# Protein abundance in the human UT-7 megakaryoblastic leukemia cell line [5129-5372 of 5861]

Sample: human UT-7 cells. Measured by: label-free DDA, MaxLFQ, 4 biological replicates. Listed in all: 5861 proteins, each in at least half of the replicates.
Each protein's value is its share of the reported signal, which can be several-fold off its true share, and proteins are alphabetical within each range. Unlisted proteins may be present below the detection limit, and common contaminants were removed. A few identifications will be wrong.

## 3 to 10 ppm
- ABCD1 – ATP-binding cassette sub-family D member 1
- ACYP2 – Acylphosphatase-2
- AHCYL2 – Adenosylhomocysteinase 3
- ALKBH3 – Alpha-ketoglutarate-dependent dioxygenase alkB homolog 3
- ALKBH4 – Alpha-ketoglutarate-dependent dioxygenase alkB homolog 4
- ALS2 – Alsin
- AMD1 – S-adenosylmethionine decarboxylase proenzyme
- AMDHD2 – N-acetylglucosamine-6-phosphate deacetylase
- ANKRD10 – Ankyrin repeat domain-containing protein 10
- APOBEC3G – DNA dC->dU-editing enzyme APOBEC-3G
- ARFRP1 – ADP-ribosylation factor-related protein 1
- ARHGAP27 – Rho GTPase-activating protein 27
- ARID3B – AT-rich interactive domain-containing protein 3B
- ATG13 – Autophagy-related protein 13
- ATG2B – Autophagy-related protein 2 homolog B
- ATP7A – Copper-transporting ATPase 1
- ATPAF2 – ATP synthase mitochondrial F1 complex assembly factor 2
- BANK1 – B-cell scaffold protein with ankyrin repeats
- BCOR – BCL-6 corepressor
- BIRC5 – Baculoviral IAP repeat-containing protein 5
- BLOC1S1 – Biogenesis of lysosome-related organelles complex 1 subunit 1
- BOLA1 – BolA-like protein 1
- BORCS5 – BLOC-1-related complex subunit 5
- BPGM – Bisphosphoglycerate mutase
- C15orf40 – UPF0235 protein C15orf40
- C17orf75 – Protein Njmu-R1
- CAAP1 – Caspase activity and apoptosis inhibitor 1
- CALCOCO1 – Calcium-binding and coiled-coil domain-containing protein 1
- CAMK1D – Calcium/calmodulin-dependent protein kinase type 1D
- CASKIN2 – Caskin-2
- CBX2 – Chromobox protein homolog 2
- CCDC117 – Coiled-coil domain-containing protein 117
- CCNL1 – Cyclin-L1
- CCPG1 – Cell cycle progression protein 1
- CDC42SE2 – CDC42 small effector protein 2
- CDK17 – Cyclin-dependent kinase 17
- CDK5RAP1 – Mitochondrial tRNA methylthiotransferase CDK5RAP1
- CENPH – Centromere protein H
- CENPS – Centromere protein S
- CINP – Cyclin-dependent kinase 2-interacting protein
- CLCN3 – H(+)/Cl(-) exchange transporter 3
- COL23A1 – Collagen alpha-1(XXIII) chain
- COMMD6 – COMM domain-containing protein 6
- COQ8B – Atypical kinase COQ8B, mitochondrial
- COX19 – Cytochrome c oxidase assembly protein COX19
- CPNE2 – Copine-2
- CRIP2 – Cysteine-rich protein 2
- CTPS2 – CTP synthase 2
- CTSW – Cathepsin W
- CYBC1 – Cytochrome b-245 chaperone 1
- DAAM1 – Disheveled-associated activator of morphogenesis 1
- DHRS1 – Dehydrogenase/reductase SDR family member 1
- DHTKD1 – 2-oxoadipate dehydrogenase complex component E1
- DHX34 – Probable ATP-dependent RNA helicase DHX34
- DNMT3A – DNA (cytosine-5)-methyltransferase 3A
- DPAGT1 – UDP-N-acetylglucosamine--dolichyl-phosphate N-acetylglucosaminephosphotransferase
- DTWD2 – tRNA-uridine aminocarboxypropyltransferase 2
- DVL3 – Segment polarity protein dishevelled homolog DVL-3
- EGLN1 – Egl nine homolog 1
- EHBP1 – EH domain-binding protein 1
- ELMOD2 – ELMO domain-containing protein 2
- EMC4 – ER membrane protein complex subunit 4
- ENPP4 – Bis(5'-adenosyl)-triphosphatase ENPP4
- EPC1 – Enhancer of polycomb homolog 1
- EPDR1 – Mammalian ependymin-related protein 1
- ESS2 – Splicing factor ESS-2 homolog
- EXOC3L2 – Exocyst complex component 3-like protein 2
- FAM111B – Serine protease FAM111B
- FAM8A1 – Protein FAM8A1
- FAR1 – Fatty acyl-CoA reductase 1
- FBRS – Probable fibrosin-1
- FBXO3 – F-box only protein 3
- FBXO45 – F-box/SPRY domain-containing protein 1
- FBXW11 – F-box/WD repeat-containing protein 11
- FCER1G – High affinity immunoglobulin epsilon receptor subunit gamma
- FCGRT – IgG receptor FcRn large subunit p51
- FCHO2 – F-BAR domain only protein 2
- FCHSD2 – F-BAR and double SH3 domains protein 2
- FHIP2A – FHF complex subunit HOOK interacting protein 2A
- GAB2 – GRB2-associated-binding protein 2
- GDAP2 – Ganglioside-induced differentiation-associated protein 2
- GLRX2 – Glutaredoxin-2, mitochondrial
- GMEB1 – Glucocorticoid modulatory element-binding protein 1
- GNA15 – Guanine nucleotide-binding protein subunit alpha-15
- GPR107 – Protein GPR107
- GPT2 – Alanine aminotransferase 2
- GSKIP – GSK3B-interacting protein
- GTF2H5 – General transcription factor IIH subunit 5
- GTPBP3 – 5-taurinomethyluridine-[tRNA] synthase subunit GTPB3, mitochondrial
- H7C417 – CRAL-TRIO domain-containing protein
- HDHD5 – Haloacid dehalogenase-like hydrolase domain-containing 5
- HEATR6 – HEAT repeat-containing protein 6
- HERC5 – E3 ISG15--protein ligase HERC5
- HPS3 – BLOC-2 complex member HPS3
- IGFBP2 – Insulin-like growth factor-binding protein 2
- IGFL2 – Insulin growth factor-like family member 2
- IGSF8 – Immunoglobulin superfamily member 8
- IL1B – Interleukin-1 beta
- INO80 – Chromatin-remodeling ATPase INO80
- IRF2 – Interferon regulatory factor 2
- ITFG2 – KICSTOR complex protein ITFG2
- ITGAL – Integrin alpha-L
- ITGB3 – Integrin beta-3
- JMJD1C – Probable JmjC domain-containing histone demethylation protein 2C
- KAT6A – Histone acetyltransferase KAT6A
- KEL – Kell blood group glycoprotein
- KLF16 – Krueppel-like factor 16
- KLHDC3 – Kelch domain-containing protein 3
- KRTCAP2 – Dolichyl-diphosphooligosaccharide--protein glycosyltransferase subunit KCP2
- KYAT1 – Kynurenine--oxoglutarate transaminase 1
- LAIR1 – Leukocyte-associated immunoglobulin-like receptor 1
- LARP1B – La-related protein 1B
- LETMD1 – LETM1 domain-containing protein 1
- LIG4 – DNA ligase 4
- MAF1 – Repressor of RNA polymerase III transcription MAF1 homolog
- MAPK9 – Mitogen-activated protein kinase 9
- MCUR1 – Mitochondrial calcium uniporter regulator 1
- MGAT3 – Beta-1,4-mannosyl-glycoprotein 4-beta-N-acetylglucosaminyltransferase
- MGLL – Monoglyceride lipase
- MGST3 – Glutathione S-transferase 3, mitochondrial
- MICALL1 – MICAL-like protein 1
- MIF4GD – MIF4G domain-containing protein
- MKNK1 – MAP kinase-interacting serine/threonine-protein kinase 1
- MLLT10 – Protein AF-10
- MRFAP1 – MORF4 family-associated protein 1
- MRPL35 – Large ribosomal subunit protein bL35m
- MRPL51 – Large ribosomal subunit protein mL51
- MSL1 – Male-specific lethal 1 homolog
- MTFR1L – Mitochondrial fission regulator 1-like
- MTO1 – 5-taurinomethyluridine-[tRNA] synthase subunit MTO1, mitochondrial
- N4BP1 – NEDD4-binding protein 1
- NCF1/NCF1B/NCF1C – Neutrophil cytosol factor 1
- NCKIPSD – NCK-interacting protein with SH3 domain
- NDFIP1 – NEDD4 family-interacting protein 1
- NDUFA11 – NADH dehydrogenase [ubiquinone] 1 alpha subcomplex subunit 11
- NFIX – Nuclear factor 1 X-type
- NKAPD1 – Uncharacterized protein NKAPD1
- NOL4L – Nucleolar protein 4-like
- NOTCH1 – Neurogenic locus notch homolog protein 1
- NR2F2/NR2F1 – COUP transcription factor 2
- NRF1 – Nuclear respiratory factor 1
- OGFOD3 – 2-oxoglutarate and iron-dependent oxygenase domain-containing protein 3
- OIP5 – Protein Mis18-beta
- ORC6 – Origin recognition complex subunit 6
- OSBPL2 – Oxysterol-binding protein-related protein 2
- OTUD5 – OTU domain-containing protein 5
- PAN3 – PAN2-PAN3 deadenylation complex subunit PAN3
- PARS2 – Probable proline--tRNA ligase, mitochondrial
- PCYOX1L – Prenylcysteine oxidase 1-like
- PDCL – Phosducin-like protein
- PEAR1 – Platelet endothelial aggregation receptor 1
- PEX16 – Peroxisomal membrane protein PEX16
- PHF23 – PHD finger protein 23
- PIK3C2A – Phosphatidylinositol 4-phosphate 3-kinase C2 domain-containing subunit alpha
- PIK3CA – Phosphatidylinositol 4,5-bisphosphate 3-kinase catalytic subunit alpha isoform
- PIK3CD – Phosphatidylinositol 4,5-bisphosphate 3-kinase catalytic subunit delta isoform
- PIK3R6 – Phosphoinositide 3-kinase regulatory subunit 6
- PLCG2 – 1-phosphatidylinositol 4,5-bisphosphate phosphodiesterase gamma-2
- PLXND1 – Plexin-D1
- POLRMT – DNA-directed RNA polymerase, mitochondrial
- POP4 – Ribonuclease P protein subunit p29
- PRDM10 – PR domain zinc finger protein 10
- PSMB10 – Proteasome subunit beta type-10
- PTPMT1 – Phosphatidylglycerophosphatase and protein-tyrosine phosphatase 1
- PUDP – Pseudouridine-5'-phosphatase
- PUS3 – tRNA pseudouridine(38/39) synthase
- PXMP2 – Peroxisomal membrane protein 2
- Q6ZSR9 – Uncharacterized protein FLJ45252
- QPRT – Nicotinate-nucleotide pyrophosphorylase [carboxylating]
- RAB13 – Ras-related protein Rab-13
- RAB27A – Ras-related protein Rab-27A
- RAB2B – Ras-related protein Rab-2B
- RAD17 – Cell cycle checkpoint protein RAD17
- RAD54B – DNA repair and recombination protein RAD54B
- RAI1 – Retinoic acid-induced protein 1
- RANBP10 – Ran-binding protein 10
- RARS2 – Probable arginine--tRNA ligase, mitochondrial
- RASA3 – Ras GTPase-activating protein 3
- RASSF2 – Ras association domain-containing protein 2
- RBFOX2/RBFOX1 – RNA binding protein fox-1 homolog 2
- RBL1 – Retinoblastoma-like protein 1
- RBM15B – Putative RNA-binding protein 15B
- RC3H1 – Roquin-1
- RGS19 – Regulator of G-protein signaling 19
- RIPK2 – Receptor-interacting serine/threonine-protein kinase 2
- RPAIN – RPA-interacting protein
- SELENOS – Selenoprotein S
- SENP6 – Sentrin-specific protease 6
- SETD7 – Histone-lysine N-methyltransferase SETD7
- SIGLEC10 – Sialic acid-binding Ig-like lectin 10
- SIKE1 – Suppressor of IKBKE 1
- SIN3B – Paired amphipathic helix protein Sin3b
- SLC12A2 – Solute carrier family 12 member 2
- SLC25A40 – Mitochondrial glutathione transporter SLC25A40
- SLC39A10 – Zinc transporter ZIP10
- SLC9A6 – Sodium/hydrogen exchanger 6
- SNRNP27 – U4/U6.U5 small nuclear ribonucleoprotein 27 kDa protein
- SP110 – Sp110 nuclear body protein
- SP140 – Nuclear body protein SP140
- SPATS2L – SPATS2-like protein
- SSNA1 – Microtubule nucleation factor SSNA1
- STIM2 – Stromal interaction molecule 2
- STK32C – Serine/threonine-protein kinase 32C
- STXBP1 – Syntaxin-binding protein 1
- TADA1 – Transcriptional adapter 1
- TADA3 – Transcriptional adapter 3
- TAOK2 – Serine/threonine-protein kinase TAO2
- TBCEL – Tubulin-specific chaperone cofactor E-like protein
- TENT2 – Poly(A) RNA polymerase GLD2
- TENT4B – Terminal nucleotidyltransferase 4B
- THAP11 – THAP domain-containing protein 11
- TMC8 – Transmembrane channel-like protein 8
- TMEM222 – Transmembrane protein 222
- TMEM59 – Transmembrane protein 59
- TOMM6 – Mitochondrial import receptor subunit TOM6 homolog
- TOR2A – Torsin-2A
- TRADD – Tumor necrosis factor receptor type 1-associated DEATH domain protein
- TSC1 – Hamartin
- TSC22D1 – TSC22 domain family protein 1
- TSEN2 – tRNA-splicing endonuclease subunit Sen2
- TSEN34 – tRNA-splicing endonuclease subunit Sen34
- TTC28 – Tetratricopeptide repeat protein 28
- TUBGCP6 – Gamma-tubulin complex component 6
- TWNK – Twinkle mtDNA helicase
- TXNDC15 – Thioredoxin domain-containing protein 15
- USF2 – Upstream stimulatory factor 2
- USP1 – Ubiquitin carboxyl-terminal hydrolase 1
- USP28 – Ubiquitin carboxyl-terminal hydrolase 28
- VMA12 – Vacuolar ATPase assembly protein VMA12
- VPS39 – Vam6/Vps39-like protein
- VWA8 – von Willebrand factor A domain-containing protein 8
- WDR41 – WD repeat-containing protein 41
- WDR47 – WD repeat-containing protein 47
- WRAP53 – Telomerase Cajal body protein 1
- XPR1 – Solute carrier family 53 member 1
- YBEY – Endoribonuclease YbeY
- ZC3H8 – Zinc finger CCCH domain-containing protein 8
- ZDHHC2 – Palmitoyltransferase ZDHHC2
- ZFAND2B – AN1-type zinc finger protein 2B
- ZFYVE1 – Zinc finger FYVE domain-containing protein 1
- ZNF106 – Zinc finger protein 106
- ZNF195 – Zinc finger protein 195
- ZNF292 – Zinc finger protein 292
- ZNF440 – Zinc finger protein 440